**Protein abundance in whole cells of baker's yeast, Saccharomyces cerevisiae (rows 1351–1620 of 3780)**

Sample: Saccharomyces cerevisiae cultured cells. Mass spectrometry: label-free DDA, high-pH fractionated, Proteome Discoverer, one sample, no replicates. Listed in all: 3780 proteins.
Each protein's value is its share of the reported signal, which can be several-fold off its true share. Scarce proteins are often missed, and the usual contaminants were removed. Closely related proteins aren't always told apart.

rank	gene	name	amount (ppm)
1351	RCL1	rRNA processing protein RCL1	24
1352	CAR2	Ornithine aminotransferase	24
1353	DID2	Vacuolar protein-sorting-associated protein 46	24
1354	MET12	Methylenetetrahydrofolate reductase 1	24
1355	TIM23	Mitochondrial import inner membrane translocase subunit TIM23	24
1356	DCS2	Inactive diphosphatase DCS2	23
1357	ANP1	Mannan polymerase II complex ANP1 subunit	23
1358	MRPL22	Large ribosomal subunit protein uL22m	23
1359	TAF6	SAGA complex/transcription factor TFIID complex subunit TAF6	23
1360	HEM12	Uroporphyrinogen decarboxylase	23
1361	CDC73	Cell division control protein 73	23
1362	MOT1	TATA-binding protein-associated factor MOT1	23
1363	MRD1	Multiple RNA-binding domain-containing protein 1	23
1364	MRPL40	Large ribosomal subunit protein uL24m	23
1365	YMC2	Carrier protein YMC2, mitochondrial	23
1366	SAS10	Something about silencing protein 10	23
1367	NUP145	Nucleoporin NUP145	23
1368	MNN5	Alpha-1,2-mannosyltransferase MNN5	23
1369	IRC24	Benzil reductase ((S)-benzoin forming) IRC24	23
1370	RRS1	Regulator of ribosome biosynthesis	23
1371	RRP1	Ribosomal RNA-processing protein 1	23
1372	CET1	mRNA-capping enzyme subunit beta	23
1373	EMP70	Transmembrane 9 superfamily member 1	23
1374	ARI1	NADPH-dependent aldehyde reductase ARI1	23
1375	HMG2	3-hydroxy-3-methylglutaryl-coenzyme A reductase 2	23
1376	TED1	Protein TED1	23
1377	SHH3	Mitochondrial inner membrane protein SHH3	23
1378	THI3	Thiamine metabolism regulatory protein THI3	23
1379	GET2	Golgi to ER traffic protein 2	22
1380	KRR1	KRR1 small subunit processome component	22
1381	SVL3	Styryl dye vacuolar localization protein 3	22
1382	YFR006W	Uncharacterized peptidase YFR006W	22
1383	HBS1	Elongation factor 1 alpha-like protein	22
1384	UBP2	Ubiquitin carboxyl-terminal hydrolase 2	22
1385	REI1	Cytoplasmic 60S subunit biogenesis factor REI1	22
1386	ARP9	Actin-like protein ARP9	22
1387	SEC22	Protein transport protein SEC22	22
1388	RDL2	Thiosulfate sulfurtransferase RDL2, mitochondrial	22
1389	SEC65	Signal recognition particle subunit SEC65	22
1390	CCR4	CCR4-Not complex 3'-5'-exoribonuclease subunit Ccr4	22
1391	LSO2	Protein LSO2	22
1392	UFD2	E4 ubiquitin-protein ligase UFD2	22
1393	SYH1	SMY2 homolog 2	22
1394	ALG9	Alpha-1,2-mannosyltransferase ALG9	22
1395	HSP12	12 kDa heat shock protein	22
1396	UTP15	U3 small nucleolar RNA-associated protein 15	22
1397	NOP14	Nucleolar complex protein 14	22
1398	ERO1	Endoplasmic oxidoreductin-1	22
1399	CRH1	Congo red hypersensitive protein 1	22
1400	SEN1	Helicase SEN1	21
1401	GCN3	Translation initiation factor eIF2B subunit alpha	21
1402	CYB2	L-lactate dehydrogenase (cytochrome)	21
1403	THO2	THO complex subunit 2	21
1404	MRP7	Large ribosomal subunit protein bL27m	21
1405	BLM10	Proteasome activator BLM10	21
1406	OSH2	Oxysterol-binding protein homolog 2	21
1407	AYR1	NADPH-dependent 1-acyldihydroxyacetone phosphate reductase	21
1408	LSM2	LSM complex subunit LSM2	21
1409	MRP51	Small ribosomal subunit protein bS1m	21
1410	PUS4	tRNA pseudouridine synthase 4	21
1411	CAF16	CCR4-associated factor 16	21
1412	VMA7	V-type proton ATPase subunit F	21
1413	STV1	V-type proton ATPase subunit a, Golgi isoform	21
1414	SRP101	Signal recognition particle receptor subunit alpha homolog	21
1415	NOC3	Nucleolar complex-associated protein 3	21
1416	PHO91	Low-affinity phosphate transporter PHO91	21
1417	AFG3	Mitochondrial inner membrane m-AAA protease component YTA10	21
1418	RAT1	5'-3' exoribonuclease 2	21
1419	TAF12	SAGA complex/transcription factor TFIID complex subunit TAF12	21
1420	SCJ1	DnaJ-related protein SCJ1	21
1421	SRP14	Signal recognition particle subunit SRP14	21
1422	BOL1	BolA-like protein 1	21
1423	MRPL4	Large ribosomal subunit protein uL29m	21
1424	RRP6	Exosome complex exonuclease RRP6	21
1425	GCD2	Translation initiation factor eIF2B subunit delta	21
1426	YPT6	GTP-binding protein YPT6	21
1427	SAP190	SIT4-associating protein SAP190	21
1428	LHS1	Heat shock protein 70 homolog LHS1	21
1429	YGR210C	Uncharacterized GTP-binding protein YGR210C	21
1430	ECM16	Probable ATP-dependent RNA helicase DHR1	21
1431	ENP2	Ribosome biogenesis protein ENP2	20
1432	OST3	Dolichyl-diphosphooligosaccharide--protein glycosyltransferase subunit 3	20
1433	TFG1	Transcription initiation factor IIF subunit alpha	20
1434	GPA1	Guanine nucleotide-binding protein alpha-1 subunit	20
1435	NSA1	Ribosome biogenesis protein NSA1	20
1436	EMC2	ER membrane protein complex subunit 2	20
1437	UBP1	Ubiquitin carboxyl-terminal hydrolase 1	20
1438	HEM13	Oxygen-dependent coproporphyrinogen-III oxidase	20
1439	XPT1	Xanthine phosphoribosyltransferase 1	20
1440	ERP2	Protein ERP2	20
1441	ARL1	ADP-ribosylation factor-like protein 1	20
1442	SEC28	Coatomer subunit epsilon	20
1443	RET3	Coatomer subunit zeta	20
1444	NAB2	Nuclear polyadenylated RNA-binding protein NAB2	20
1445	TRX3	Thioredoxin-3, mitochondrial	20
1446	BNA5	Kynureninase	20
1447	ARC18	Actin-related protein 2/3 complex subunit 3	20
1448	MNN9	Mannan polymerase complexes subunit MNN9	20
1449	DCP1	mRNA-decapping enzyme subunit 1	20
1450	RSC4	Chromatin structure-remodeling complex subunit RSC4	20
1451	MRP4	Small ribosomal subunit protein uS2m	20
1452	MET18	DNA repair/transcription protein MET18/MMS19	20
1453	PTH2	Peptidyl-tRNA hydrolase 2	20
1454	SOL1	6-phosphogluconolactonase-like protein 1	20
1455	MCD4	GPI ethanolamine phosphate transferase 1	20
1456	SSP120	Protein SSP120	20
1457	GRX8	Glutaredoxin-8	20
1458	DDI1	DNA damage-inducible protein 1	19
1459	SIT4	Serine/threonine-protein phosphatase PP1-1	19
1460	MOD5	tRNA dimethylallyltransferase	19
1461	MCM5	Minichromosome maintenance protein 5	19
1462	PDH1	Probable 2-methylcitrate dehydratase	19
1463	HAT1	Histone acetyltransferase type B catalytic subunit	19
1464	ECM1	Shuttling pre-60S factor ECM1	19
1465	RPF1	Ribosome production factor 1	19
1466	POP5	Ribonuclease P/MRP protein subunit POP5	19
1467	ARP7	Actin-related protein 7	19
1468	ERV25	Endoplasmic reticulum vesicle protein 25	19
1469	IMG1	Large ribosomal subunit protein bL19m	19
1470	SSF2	Ribosome biogenesis protein SSF2	19
1471	YOR131C	Uncharacterized hydrolase YOR131C	19
1472	EMC5	ER membrane protein complex subunit 5	19
1473	YPD1	Phosphorelay intermediate protein YPD1	19
1474	MIA40	Mitochondrial intermembrane space import and assembly protein 40	19
1475	TRL1	tRNA ligase	19
1476	LIP5	Lipoyl synthase, mitochondrial	19
1477	MSC6	Meiotic sister-chromatid recombination protein 6, mitochondrial	19
1478	PFD1	Prefoldin subunit 1	19
1479	MRPL23	Large ribosomal subunit protein uL13m	19
1480	SLY1	Protein SLY1	19
1481	GCD10	tRNA (adenine(58)-N(1))-methyltransferase non-catalytic subunit TRM6	19
1482	SHR3	Secretory component protein SHR3	19
1483	HEM3	Porphobilinogen deaminase	19
1484	BCP1	Protein BCP1	19
1485	DAP2	Dipeptidyl aminopeptidase B	19
1486	DTD1	D-aminoacyl-tRNA deacylase	19
1487	MNN10	Probable alpha-1,6-mannosyltransferase MNN10	18
1488	LEM3	Phospholipid-transporting ATPase accessory subunit LEM3	18
1489	ERG12	Mevalonate kinase	18
1490	GIM5	Prefoldin subunit 5	18
1491	CHS5	Chitin biosynthesis protein CHS5	18
1492	HXT2	High-affinity glucose transporter HXT2	18
1493	UBX4	UBX domain-containing protein 4	18
1494	HRR25	Casein kinase I homolog HRR25	18
1495	HEM15	Ferrochelatase, mitochondrial	18
1496	POM33	Pore membrane protein of 33 kDa	18
1497	VSB1	Vacuolar basic amino acid transporter VSB1	18
1498	APE4	Aspartyl aminopeptidase 4	18
1499	SPC3	Signal peptidase complex subunit 3	18
1500	MEX67	mRNA export factor MEX67	18
1501	SCH9	Serine/threonine-protein kinase SCH9	18
1502	IMP3	U3 small nucleolar ribonucleoprotein protein IMP3	18
1503	UBC13	Ubiquitin-conjugating enzyme E2 13	18
1504	SNQ2	Protein SNQ2	18
1505	SEC62	Translocation protein SEC62	18
1506	RPB7	DNA-directed RNA polymerase II subunit RPB7	18
1507	STE20	Serine/threonine-protein kinase STE20	18
1508	STR3	Cystathionine beta-lyase	18
1509	NUP157	Nucleoporin NUP157	18
1510	YCK1	Casein kinase I homolog 1	18
1511	UTP23	rRNA-processing protein UTP23	18
1512	SWI3	SWI/SNF complex subunit SWI3	18
1513	GLC8	Protein GLC8	18
1514	HFD1	Fatty aldehyde dehydrogenase HFD1	18
1515	MRPL33	Large ribosomal subunit protein uL30m	17
1516	DSS1	Exoribonuclease II, mitochondrial	17
1517	NOP15	Ribosome biogenesis protein 15	17
1518	YIL108W	Putative zinc metalloproteinase YIL108W	17
1519	UBA2	Ubiquitin-activating enzyme E1-like	17
1520	SPO14	Phospholipase D1	17
1521	YGL082W	Uncharacterized protein YGL082W	17
1522	MRPL38	Large ribosomal subunit protein uL14m	17
1523	GRH1	GRASP65 homolog protein 1	17
1524	VAC14	Vacuole morphology and inheritance protein 14	17
1525	RMD9	RNA-binding protein RMD9, mitochondrial	17
1526	ELO1	Fatty acid elongase 1	17
1527	RPA12	DNA-directed RNA polymerase I subunit RPA12	17
1528	NEO1	Phospholipid-transporting ATPase NEO1	17
1529	GIR2	Protein GIR2	17
1530	RFC4	Replication factor C subunit 4	17
1531	SDH3	Succinate dehydrogenase [ubiquinone] cytochrome b subunit, mitochondrial	17
1532	YJU3	Monoglyceride lipase	17
1533	IMH1	Golgin IMH1	17
1534	TYR1	Prephenate dehydrogenase [NADP(+)]	17
1535	ARE2	Sterol O-acyltransferase 2	17
1536	LEO1	RNA polymerase-associated protein LEO1	17
1537	PBI2	Protease B inhibitor 2	17
1538	YLR257W	Uncharacterized protein YLR257W	17
1539	PCT1	Choline-phosphate cytidylyltransferase	17
1540	MCA1	Metacaspase-1	17
1541	SPT15	TATA-box-binding protein	17
1542	ERG24	Delta(14)-sterol reductase ERG24	17
1543	BUL1	Ubiquitin ligase-binding protein BUL1	17
1544	MDG1	Signal transduction protein MDG1	17
1545	VTC3	Vacuolar transporter chaperone 3 complex subunit 3	17
1546	COQ5	2-methoxy-6-polyprenyl-1,4-benzoquinol methylase, mitochondrial	17
1547	RPB10	DNA-directed RNA polymerases I, II, and III subunit RPABC5	17
1548	SUA7	Transcription initiation factor IIB	17
1549	TOM1	E3 ubiquitin-protein ligase TOM1	17
1550	ERV1	Mitochondrial FAD-linked sulfhydryl oxidase ERV1	17
1551	MGM1	Dynamin-like GTPase MGM1, mitochondrial	17
1552	TRM112	Multifunctional methyltransferase subunit TRM112	17
1553	AAT1	Aspartate aminotransferase, mitochondrial	17
1554	SVP26	Protein SVP26	17
1555	FHL1	Pre-rRNA-processing protein FHL1	17
1556	MYO4	Myosin-4	17
1557	MSN5	Protein MSN5	17
1558	MRPL28	Large ribosomal subunit protein mL40	17
1559	PHO86	Inorganic phosphate transporter PHO86	17
1560	PMU1	Probable phosphoglycerate mutase PMU1	16
1561	YGL117W	Uncharacterized protein YGL117W	16
1562	RSM24	Small ribosomal subunit protein mS35	16
1563	RPB5	DNA-directed RNA polymerases I, II, and III subunit RPABC1	16
1564	NOP16	Nucleolar protein 16	16
1565	MRPL9	Large ribosomal subunit protein uL3m	16
1566	PPH22	Serine/threonine-protein phosphatase PP2A-2 catalytic subunit	16
1567	RIB1	GTP cyclohydrolase-2	16
1568	SEC1	Protein transport protein SEC1	16
1569	MRPS5	Small ribosomal subunit protein uS5m	16
1570	YFR016C	Uncharacterized protein YFR016C	16
1571	MRPL17	Large ribosomal subunit protein mL46	16
1572	SHE3	SWI5-dependent HO expression protein 3	16
1573	GLO2	Hydroxyacylglutathione hydrolase, cytoplasmic isozyme	16
1574	YCR090C	UPF0587 protein YCR090C	16
1575	CWC2	Pre-mRNA-splicing factor CWC2	16
1576	EFM1	Protein-lysine N-methyltransferase EFM1	16
1577	CSL4	Exosome complex component CSL4	16
1578	SMY2	Protein SMY2	16
1579	MUP1	High-affinity methionine permease	16
1580	DBP6	ATP-dependent RNA helicase DBP6	16
1581	COX1	Cytochrome c oxidase subunit 1	16
1582	MRPS8	Small ribosomal subunit protein uS8m	16
1583	AIM29	Altered inheritance rate of mitochondria protein 29	16
1584	RHO5	GTP-binding protein RHO5	16
1585	NUP188	Nucleoporin NUP188	16
1586	INO80	Chromatin-remodeling ATPase INO80	16
1587	SKI8	Antiviral protein SKI8	16
1588	RKR1	E3 ubiquitin-protein ligase listerin	16
1589	YNL035C	Uncharacterized WD repeat-containing protein YNL035C	16
1590	NSG2	Protein NSG2	16
1591	FSH3	Family of serine hydrolases 3	16
1592	UBP14	Ubiquitin carboxyl-terminal hydrolase 14	16
1593	EPS1	ER-retained PMA1-suppressing protein 1	16
1594	FET3	Iron transport multicopper oxidase FET3	16
1595	VHT1	Vitamin H transporter	16
1596	UBA4	Adenylyltransferase and sulfurtransferase UBA4	16
1597	ARP4	Actin-related protein 4	16
1598	MON2	Protein MON2	16
1599	MRP20	Large ribosomal subunit protein uL23m	15
1600	JIP5	WD repeat-containing protein JIP5	15
1601	MSH6	DNA mismatch repair protein MSH6	15
1602	NCE103	Carbonic anhydrase	15
1603	NMD5	Nonsense-mediated mRNA decay protein 5	15
1604	TSR4	20S rRNA accumulation protein 4	15
1605	PPX1	Polyphosphatase	15
1606	PEX19	Peroxisomal membrane protein import receptor PEX19	15
1607	URB2	Nucleolar pre-ribosomal-associated protein 2	15
1608	RGD2	Rho-GTPase-activating protein RGD2	15
1609	CTR1	Copper transport protein CTR1	15
1610	P08263ups	Glutathione S-transferase A1 (Chain 2-222)	15
1611	LSM6	LSM complex subunit LSM6	15
1612	YPK3	Serine/threonine-protein kinase YPK3	15
1613	AKL1	Serine/threonine-protein kinase AKL1	15
1614	APL2	AP-1 complex subunit beta-1	15
1615	CGI121	EKC/KEOPS complex subunit CGI121	15
1616	EAP1	Protein EAP1	15
1617	SBH2	Protein transport protein SBH2	15
1618	CCC1	Protein CCC1	15
1619	RIB5	Riboflavin synthase	15
1620	O76070ups	Gamma-synuclein (Chain 1-127)	15